# OTC Ornithine transcarbamylase, chloroplastic in Arabidopsis thaliana

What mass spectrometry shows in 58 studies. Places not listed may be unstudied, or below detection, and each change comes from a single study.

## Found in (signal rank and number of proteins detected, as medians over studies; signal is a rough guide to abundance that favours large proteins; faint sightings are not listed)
* cell suspension culture: #610 of 4800 (1 study)
* whole plant: #970 of 4600 (5 studies, 790 to 1400)
* cultured cells: #930 of 3500 (3 studies, 730 to 1300)
* seedling: #1000 of 3900 (20 studies, middle half 790 to 1200)
* root: #1300 of 5700 (6 studies, 1100 to 3300)
* shoot: #1200 of 4400 (5 studies, 1200 to 3000)
* leaf: #950 of 2600 (13 studies, middle half 800 to 1100)
* leaf epidermis (Arabidopsis thaliana with Fusarium graminearum): #1200 of 3600 (1 study)
* rosette: #1400 of 3800 (3 studies, 900 to 1900)
* seed: #1700 of 4600 (2 studies, 830 to 2600)
* seedling (Arabidopsis thaliana with Actinacidiphila cocklensis): #1300 of 2400 (1 study)
* leaf epidermis: #1700 of 3700 (1 study)
* dry seed: #1500 of 2800 (1 study)
* seedling (Arabidopsis thaliana with Actinacidiphila bryophytorum): #1300 of 2400 (1 study)
* mature pollen: #2500 of 3700 (1 study)

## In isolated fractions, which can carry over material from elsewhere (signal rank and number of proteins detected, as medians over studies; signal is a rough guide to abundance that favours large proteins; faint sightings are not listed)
* cell suspension culture, soluble fraction: #560 of 6000 (1 study)
* hypocotyl, cytosol: #830 of 2900 (1 study)

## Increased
* 24 h white light vs 0 h (etiolated) — whole seedlings of Arabidopsis thaliana Col-0 grown 3 days in the dark — 1.5x (n=3)
* 48 h white light vs 0 h (etiolated) — whole seedlings of Arabidopsis thaliana Col-0 grown 3 days in the dark — 1.8x (n=3)
* 72 h white light vs 0 h (etiolated) — whole seedlings of Arabidopsis thaliana Col-0 grown 3 days in the dark — 2.3x (n=3)
* 96 h white light vs 0 h (etiolated) — whole seedlings of Arabidopsis thaliana Col-0 grown 3 days in the dark — 2.8x (n=3)
* carbon starvation vs control with carbon — Arabidopsis thaliana Col-0 plants — 1.7x (n=4)

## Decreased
* Cvi-0 vs Col-0, freshly harvested seeds, monosomal fraction — seeds of Arabidopsis thaliana accession Cvi-0 vs seeds of Arabidopsis thaliana accession Col-0 — quantified only in Col FH mono (n=3)